Oryza sativa Os04g0394200 (dihydrolipoyllysine-residue succinyltransferase)

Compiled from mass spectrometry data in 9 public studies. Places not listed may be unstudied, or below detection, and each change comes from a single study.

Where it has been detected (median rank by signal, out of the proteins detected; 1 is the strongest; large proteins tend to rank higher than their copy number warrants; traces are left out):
- leaf | #400 of 7500 (5 studies, 270 to 1000)
- seedling | #390 of 4200 (1 study)
- seed | #460 of 6000 (1 study)
- shoot (Oryza sativa with Rhizoctonia solani) | #450 of 4300 (1 study)
- shoot | #470 of 4300 (1 study)
- cultured cells | #420 of 1900 (1 study)

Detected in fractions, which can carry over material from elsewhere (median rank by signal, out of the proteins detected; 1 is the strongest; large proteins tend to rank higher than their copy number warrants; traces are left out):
- shoot, extracellular vesicles (Oryza sativa with Rhizoctonia solani) | #480 of 3300 (1 study)
- mature grain, starch granules | #300 of 1200 (1 study)
- shoot, extracellular vesicles | #620 of 3900 (1 study)